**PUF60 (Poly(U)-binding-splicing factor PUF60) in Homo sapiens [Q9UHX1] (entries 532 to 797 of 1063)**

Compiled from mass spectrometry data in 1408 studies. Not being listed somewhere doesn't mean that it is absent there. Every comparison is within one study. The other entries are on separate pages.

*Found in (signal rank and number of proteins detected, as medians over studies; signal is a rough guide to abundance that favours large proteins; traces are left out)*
* SNU-387 cells — #1100 of 6300 (2 studies, 880 to 1300)
* kidney tubulointerstitium — #1200 of 6800 (1 study)
* HPAC cells — #690 of 2400 (3 studies, 580 to 720)
* prostate — #960 of 4700 (2 studies, 840 to 1100)
* exocrine pancreas — #1100 of 5800 (2 studies, 820 to 1300)
* OE19 cells — #810 of 3200 (1 study)
* aortic smooth muscle cells — #1000 of 5300 (1 study)
* SK-N-BE(2)-C cells — #980 of 4700 (1 study)
* H292 cells — #580 of 1700 (1 study)
* epithelial cells — #760 of 2900 (1 study)
* epidermal keratinocytes — #780 of 2900 (3 studies, 600 to 1200)
* HEK293T cells (Homo sapiens with Human immunodeficiency virus 2) — #410 of 810 (1 study)
* RD cells (Homo sapiens with Enterovirus A71) — #740 of 2600 (1 study)
* stem cell-derived cardiomyocyte aggregates — #910 of 4000 (1 study)
* SK-HEP-1 cells — #880 of 3600 (1 study)
* Hs 766T cells — #710 of 2400 (2 studies, 600 to 820)
* intestinal organoid monolayers (Homo sapiens with microbial community) — #1200 of 6300 (1 study)
* skin-derived mast cells — #940 of 4100 (1 study)
* OSU-CLL cells — #430 of 840 (1 study)
* coronary artery endothelial cells — #920 of 3900 (4 studies, 720 to 1000)
* bone marrow mesenchymal progenitor cells — #870 of 3500 (1 study)
* pleura — #1100 of 5500 (1 study)
* HFFF-TERT fibroblasts (Homo sapiens with human cytomegalovirus) — #1100 of 5800 (1 study)
* RCC4 cells — #1200 of 6300 (1 study)
* differentiated neurons — #840 of 3200 (1 study)
* H226 cells — #840 of 3100 (1 study)
* RPE1 cells — #820 of 3000 (5 studies, 530 to 1300)
* CFPAC-1 cells — #700 of 2200 (2 studies, 560 to 830)
* head and neck squamous cell carcinoma tumor — #1400 of 9200 (1 study)
* JSQ-3 cells — #860 of 3300 (1 study)
* colorectal tumor — #960 of 4000 (5 studies, 910 to 1500)
* CD8+ T cell clones — #810 of 2800 (1 study)
* BxPC-3 cells — #740 of 2400 (1 study)
* HEK293T cells (Homo sapiens with Human immunodeficiency virus 1) — #430 of 800 (1 study)
* bone marrow mesenchymal stromal cells — #1100 of 4800 (2 studies, 1000 to 1100)
* AML blasts — #1200 of 5800 (2 studies, 450 to 1900)
* RPTEC/TERT1 cells — #890 of 3300 (2 studies, 740 to 1000)
* CD4+ CAR-T cells — #1100 of 5100 (1 study)
* HCT-15 cells — #1200 of 5900 (2 studies, 650 to 1800)
* patient-derived glioblastoma cells — #1000 of 4100 (1 study)
* THP-1 macrophages (Homo sapiens with Vaccinia virus) — #1300 of 7200 (1 study)
* LX-2 cells — #1400 of 7300 (2 studies, 1000 to 1700)
* NCM460 cells — #580 of 1300 (1 study)
* ABC-1 cells — #920 of 3300 (1 study)
* cultured adipocytes — #1200 of 6000 (1 study)
* pancreatic neuroendocrine neoplasm — #1300 of 7000 (1 study)
* NB4 cells — #1100 of 4900 (2 studies, 890 to 1400)
* cartilage chondrocytes — #890 of 3100 (1 study)
* intestinal epithelial cell monolayers — #1200 of 5500 (1 study)
* articular chondrocytes — #1400 of 7200 (1 study)
* H4 neuroglioma cells — #950 of 3500 (1 study)
* dentate gyrus — #1100 of 4900 (1 study)
* breast — #1100 of 4200 (4 studies, 670 to 2100)
* synovial fibroblasts — #1300 of 6000 (1 study)
* transplanted colon organoids — #1100 of 4700 (1 study)
* vertebra — #1200 of 5700 (1 study)
* SiHa cells — #620 of 1400 (1 study)
* esophagus — #1300 of 5800 (3 studies, 820 to 1700)
* iPSC-derived midbrain dopaminergic neurons — #1400 of 6800 (2 studies, 1300 to 1400)
* blastocyst — #1300 of 5800 (1 study)
* HFF-1 cells — #1100 of 4700 (4 studies, 670 to 1500)
* activated CD4+ T cells — #980 of 3400 (1 study)
* pancreatic tumor — #1200 of 5100 (4 studies, 780 to 1500)
* bronchial epithelial cells (Homo sapiens with Severe acute respiratory syndrome coronavirus 2) — #1200 of 5400 (1 study)
* bone marrow stromal stem cells — #1000 of 3700 (1 study)
* meibomian gland carcinoma cells — #1000 of 3800 (1 study)
* prostate tumor xenograft — #650 of 1500 (1 study)
* hepatic stellate cells — #1400 of 6400 (1 study)
* dermal fibroblasts — #1200 of 5300 (10 studies, middle half 1100 to 1500)
* BEAS-2B cells — #850 of 2500 (3 studies, 670 to 1300)
* C3A cells — #1000 of 3400 (1 study)
* limbal epithelial stem cells — #1100 of 4100 (1 study)
* nasal mucosa — #1100 of 4000 (1 study)
* organotypic epidermis — #1400 of 6700 (1 study)
* AMO-1 cells — #1100 of 3900 (2 studies, 970 to 1200)
* ileum — #1000 of 3500 (1 study)
* foreskin fibroblasts — #950 of 3000 (3 studies, 840 to 1100)
* jejunal enterocytes — #1400 of 6200 (1 study)
* colon mucosa — #1100 of 3700 (4 studies, 920 to 1400)
* NLF cells — #1000 of 3600 (1 study)
* skin organoid epidermis — #1500 of 7100 (1 study)
* bronchial epithelial cells (Homo sapiens with Severe acute respiratory syndrome-related coronavirus) — #1300 of 5400 (1 study)
* induced regulatory T cells — #1000 of 3500 (1 study)
* melanoma — #1500 of 7300 (3 studies, 700 to 1800)
* podocytes — #960 of 2900 (1 study)
* pancreatic stroma — #1300 of 5300 (1 study)
* pancreatic islets — #1200 of 4700 (3 studies, 730 to 1500)
* HFF cells infected with parasites (Toxoplasma gondii with Homo sapiens) — #1100 of 4000 (1 study)
* cardiac organoids — #1300 of 5200 (2 studies)
* mesenchymal stem cells — #1200 of 4800 (4 studies, 1000 to 1400)
* SQ20B cells — #1000 of 3200 (1 study)
* adipose tissue mast cells — #980 of 3000 (1 study)
* skin fibroblasts — #1100 of 3900 (8 studies, middle half 980 to 1400)
* metastatic pancreatic ductal adenocarcinoma tumor — #1500 of 7000 (1 study)
* HPDE cells — #910 of 2500 (1 study)
* primary hepatocytes — #1400 of 5400 (2 studies, 1100 to 1600)
* iPSC-derived macrophages — #1200 of 4500 (4 studies, 610 to 2500)
* pelvis — #1400 of 5400 (1 study)
* coronary artery smooth muscle cells — #1100 of 3600 (2 studies, 900 to 1300)
* soleus muscle — #1300 of 4700 (2 studies, 350 to 2200)
* intracellular in epithelial cells (Pseudomonas aeruginosa with Homo sapiens) — #1200 of 4200 (1 study)
* SCC61 cells — #1100 of 3300 (1 study)
* microglia — #1600 of 7200 (1 study)
* B cells — #1000 of 2900 (3 studies, 960 to 1000)
* skeletal muscle organoids — #570 of 920 (1 study)
* differentiated SH-SY5Y cells — #690 of 1300 (1 study)
* jejunal mucosa — #1500 of 6400 (1 study)
* skeletal muscle myotubes — #1100 of 3400 (2 studies, 1100 to 1200)
* H1975 cells — #1000 of 3000 (1 study)
* thyroid gland — #1200 of 4100 (2 studies, 1100 to 1400)
* skin mast cells — #1000 of 2900 (1 study)
* epidermis — #950 of 2400 (2 studies, 820 to 1100)
* lung — #1200 of 4000 (8 studies, middle half 730 to 1400)
* internal thoracic artery endothelial cells — #1100 of 3000 (1 study)
* brain — #1400 of 5100 (3 studies, 740 to 2700)
* iPSC-derived microglia — #1600 of 6500 (3 studies, 640 to 1600)
* SNU-475 cells — #620 of 1000 (1 study)
* gingival epithelial cells — #660 of 1100 (1 study)
* pancreatic β-like cell spheroids — #950 of 2400 (1 study)
* pheochromocytoma cells — #1200 of 3600 (1 study)
* alveolar type 2 epithelial cells — #1000 of 2600 (1 study)
* myoblasts — #1000 of 2700 (2 studies, 740 to 1300)
* HCC827 cells — #1300 of 4500 (2 studies, 500 to 2200)
* NBL-S cells — #1200 of 3900 (1 study)
* monocyte-derived macrophages — #1300 of 4300 (9 studies, middle half 1100 to 1400)
* craniopharyngioma — #1200 of 3600 (1 study)
* amniotic fluid cells — #1100 of 2700 (1 study)
* intrahepatic cholangiocarcinoma cell lines — #1000 of 2700 (1 study)
* skin — #1200 of 3400 (10 studies, middle half 1100 to 1400)
* granulosa cells — #1300 of 4000 (4 studies, 1100 to 1900)
* iris — #1100 of 2800 (1 study)
* oral squamous cell carcinoma — #1400 of 4600 (1 study)
* lymph node — #930 of 2000 (1 study)
* embryo — #720 of 1200 (1 study)
* cerebellum — #1300 of 3700 (4 studies, 800 to 2100)
* colorectal adenoma — #1500 of 5200 (2 studies, 1300 to 1700)
* valve interstitial cells — #1800 of 7600 (1 study)
* gingiva — #800 of 1400 (1 study)
* honeycomb cyst airway — #1300 of 3500 (1 study)
* placental villi (Homo sapiens with Zika virus) — #1200 of 3200 (1 study)
* CHP-212 cells — #930 of 1900 (1 study)
* urinary bladder — #1400 of 4600 (1 study)
* cortical neurons — #990 of 2200 (1 study)
* myotubes — #1100 of 2500 (3 studies, 800 to 1500)
* pancreas — #1300 of 3600 (6 studies, 880 to 2500)
* maternal-fetal contact region — #740 of 1200 (1 study)
* OCI-AML2 cells — #1500 of 5200 (2 studies, 730 to 2400)
* prefrontal cortex — #2000 of 8500 (1 study)
* colon goblet cells — #1800 of 6800 (1 study)
* cardiac fibroblasts — #1200 of 3200 (2 studies, 1000 to 1400)
* T-ALL cells — #990 of 2100 (1 study)
* tumor interstitial fluid — #1000 of 2200 (1 study)
* ReN-derived astrocytes — #1100 of 2300 (1 study)
* ovary — #1300 of 3600 (2 studies, 1100 to 1500)
* colon — #1500 of 4400 (7 studies, 490 to 1800)
* monocytes — #1200 of 2900 (4 studies, 1000 to 1200)
* bile duct — #1500 of 4600 (1 study)
* glioblastoma tumor — #1300 of 3100 (1 study)
* thyroid — #1000 of 2000 (2 studies, 960 to 1100)
* high-grade glioma — #1300 of 3500 (2 studies, 1100 to 1600)
* menstrual blood-derived mesenchymal stem cells — #820 of 1300 (1 study)
* air-liquid interface bronchial epithelial cultures (Homo sapiens with Rhinovirus C) — #1000 of 1900 (1 study)
* myoblasts (Homo sapiens with Zika virus) — #1300 of 3300 (1 study)
* cytotrophoblast progenitor cells — #1200 of 2900 (1 study)
* NCI-H292 cells — #1000 of 2000 (1 study)
* rectal cancer — #1500 of 4000 (1 study)
* placental villi — #1300 of 3200 (1 study)
* skull — #1700 of 5100 (1 study)
* KGN cells — #1500 of 4100 (3 studies, 1000 to 1700)
* adrenal gland — #1800 of 6300 (3 studies, 1800 to 2100)
* PANC-1 and stellate cell co-culture — #1100 of 2200 (1 study)
* paraganglioma — #1400 of 3500 (1 study)
* melanoma tumor — #1200 of 2700 (1 study)
* C-33 A cells — #870 of 1400 (1 study)
* white matter — #1700 of 5200 (2 studies, 1700 to 1800)
* monocytes (Homo sapiens with Zika virus) — #1300 of 2800 (1 study)
* dermis — #1200 of 2500 (2 studies)
* kidney — #1300 of 3200 (7 studies, 1100 to 2600)
* nasal secretions — #900 of 1400 (1 study)
* SGBS preadipocytes — #1200 of 2600 (1 study)
* BeWo b30 cells — #1500 of 4000 (1 study)
* nasal epithelium ALI culture — #1600 of 4300 (1 study)
* stratum corneum — #1500 of 3500 (1 study)
* synovial membrane — #2100 of 7000 (1 study)
* heart left ventricle — #2100 of 6800 (2 studies, 1900 to 2200)
* nasal epithelium ALI culture (Homo sapiens with Severe acute respiratory syndrome coronavirus 2) — #1600 of 4300 (1 study)
* kidney cortex — #1800 of 4600 (2 studies, 1400 to 2100)
* iPSC-derived cardioids — #1700 of 4600 (1 study)
* blood neutrophils — #1600 of 3800 (9 studies, middle half 1500 to 1700)
* WI-38 cells — #1300 of 2500 (1 study)
* liver — #1800 of 4800 (17 studies, middle half 1400 to 2300)
* monocyte-derived dendritic cells — #1200 of 2100 (1 study)
* HepaRG cells — #1200 of 2200 (3 studies, 1200 to 1600)
* placenta — #1200 of 2100 (2 studies, 770 to 1600)
* Tig120 fibroblasts — #1600 of 3500 (1 study)
* left ventricle myocardium — #1400 of 2800 (1 study)
* kidney tubules — #1900 of 5000 (1 study)
* ascending colon — #1300 of 2300 (1 study)
* ACH-3P cells — #1400 of 2600 (1 study)
* epidermis of skin equivalent — #1700 of 3700 (1 study)
* glomeruli — #1700 of 3800 (2 studies, 1100 to 2400)
* adrenal medulla — #1400 of 2400 (1 study)
* circulating osteoprogenitor cells — #1500 of 2900 (1 study)
* olfactory bulb — #1600 of 3000 (2 studies, 1400 to 1800)
* cerebral cortex — #2200 of 5500 (4 studies, 1700 to 2800)
* cardiac microtissue — #1700 of 3300 (1 study)
* hepatocyte spheroids — #1700 of 3200 (3 studies, 1500 to 1900)
* fibroblastic foci — #1500 of 2700 (1 study)
* metastatic tumor — #1300 of 2100 (1 study)
* neutrophils — #1700 of 3100 (4 studies, 1000 to 2000)
* hepatocytes — #1900 of 4100 (7 studies, 1700 to 2200)
* femoral artery — #1800 of 3600 (1 study)
* intermediate monocytes — #1900 of 4100 (1 study)
* myospheres — #1500 of 2500 (1 study)
* myocardium — #2400 of 6000 (1 study)
* motor cortex — #1700 of 3000 (1 study)
* sonicate fluid — #1600 of 2700 (1 study)
* vertebra bone marrow — #2300 of 5400 (1 study)
* esophageal epithelium — #1500 of 2500 (1 study)
* HFF-1 cells (Homo sapiens with Monkeypox virus) — #1700 of 3000 (1 study)
* anterior lens capsule — #2300 of 5500 (1 study)
* left ventricle — #2200 of 5000 (5 studies, 1200 to 2900)
* 2-cell embryo — #2400 of 6100 (1 study)
* pelvis bone marrow — #2300 of 5500 (1 study)
* liver spheroids — #2400 of 5900 (1 study)
* exocrine pancreas parenchyma — #1600 of 2500 (1 study)
* carotid atherosclerotic plaque — #2100 of 4400 (1 study)
* subcutaneous adipose tissue — #2200 of 4800 (2 studies, 1600 to 2800)
* small airway — #1600 of 2600 (1 study)
* right atrium — #2300 of 5200 (2 studies, 2200 to 2400)
* mature monocyte-derived dendritic cells (Homo sapiens with human herpesvirus 2) — #2000 of 3800 (1 study)
* macrophages — #2000 of 3600 (2 studies, 1600 to 2300)
* monocyte-derived mature dendritic cells (Homo sapiens with Human alphaherpesvirus 2) — #2000 of 3900 (1 study)
* skeletal muscle — #2100 of 4200 (5 studies, 1200 to 3500)
* tear fluid — #1800 of 3100 (2 studies, 1600 to 2000)
* bronchoalveolar lavage fluid — #1900 of 3200 (2 studies, 1100 to 2600)
* heart — #2200 of 4400 (3 studies, 1300 to 3000)
* BJ fibroblasts — #1700 of 2500 (1 study)
* left atrium — #2400 of 5300 (1 study)
* mature monocyte-derived dendritic cells (Homo sapiens with human herpesvirus 1) — #2000 of 3800 (1 study)
* 3D bone model — #1900 of 3300 (1 study)
* dorsolateral prefrontal cortex — #1800 of 2800 (1 study)
* colon submucosa/wall — #1900 of 3000 (1 study)
* aortic valve — #2100 of 3800 (1 study)
* prostate tumor orthograft (Homo sapiens with Mus musculus) — #1900 of 3000 (1 study)
* skull bone marrow — #2300 of 4300 (1 study)
* brown adipocytes — #1900 of 3100 (1 study)
* frontal cortex — #2300 of 4100 (3 studies, 1100 to 3100)
* Purkinje cells — #2100 of 3400 (1 study)
* monocyte-derived mature dendritic cells — #2200 of 3900 (1 study)
* monocyte-derived mature dendritic cells (Homo sapiens with Human alphaherpesvirus 1) — #2200 of 3900 (1 study)
* meninges — #2000 of 3100 (1 study)
* hippocampus — #2300 of 4100 (2 studies, 2000 to 2700)
* olfactory mucosa — #2200 of 3300 (1 study)
* mature monocyte-derived dendritic cells — #2300 of 3800 (1 study)
* thoracic aorta — #3300 of 6800 (1 study)
* right atrial appendage — #2500 of 3900 (1 study)
* substantia nigra — #2900 of 5000 (2 studies, 2800 to 3000)
* perirhinal cortex — #2900 of 4900 (1 study)
* temporal cortex — #2900 of 4800 (2 studies, 2700 to 3200)
* temporal lobe — #2600 of 3800 (1 study)
* CA1 region of hippocampus — #3400 of 5300 (1 study)

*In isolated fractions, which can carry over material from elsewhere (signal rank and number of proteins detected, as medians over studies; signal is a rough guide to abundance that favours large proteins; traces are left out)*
* BEAS-2B cells, nucleus — #100 of 3600 (1 study)
* rhabdomyosarcoma cells, membranes — #150 of 4500 (1 study)
* Jurkat cells, nucleus — #130 of 1900 (1 study)
* KBM-7 cells, chromatin — #170 of 3200 (1 study)